Title: Mob3b (MOB kinase activator 3B), Mus musculus

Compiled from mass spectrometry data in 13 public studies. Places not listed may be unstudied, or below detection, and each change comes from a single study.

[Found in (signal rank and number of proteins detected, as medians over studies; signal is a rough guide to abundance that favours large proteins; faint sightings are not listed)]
lens fiber cells | rank 760 of 2300 (1 study)
sciatic nerve | rank 3700 of 6800 (2 studies, 3400 to 4000)
liver | rank 4300 of 8600 (5 studies, 3400 to 5300)
kidney | rank 5700 of 11000 (1 study)
brain | rank 6100 of 11000 (1 study)
colon | rank 5800 of 8800 (1 study)

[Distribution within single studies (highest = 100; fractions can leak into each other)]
fractions of neural stem cells: cytosol 100, whole 60, nucleus 24

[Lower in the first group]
wild-type C. rodentium-attached cells (6 dpi) vs uninfected — EpCAM+ colonic epithelial cells sorted from distal colon of C57BL/6 mice — 1.5× (n=3)
CRM12 C. rodentium-attached cells (6 dpi) vs uninfected — EpCAM+ colonic epithelial cells sorted from distal colon of C57BL/6 mice — 1.4× (n=3)
spared nerve injury vs sham surgery, 14 days after — sciatic nerve of 4-week-old male mice — 2× (n=6)

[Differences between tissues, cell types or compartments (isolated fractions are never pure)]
liver vs brain — Mus musculus — 1.4× higher (n=2)
nucleus vs whole cell input — mouse neural stem cells — 2.4× lower (n=4)
nucleus vs cytosol — mouse neural stem cells — 4.2× lower (n=4)

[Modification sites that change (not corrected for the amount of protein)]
S37 phosphorylation (Q8VE04): pilocarpine-induced status epilepticus vs mock treatment, both 4 h after, diazepam given to both — hippocampus of adult male C57BL/6N mice — 1.5× higher (n=4)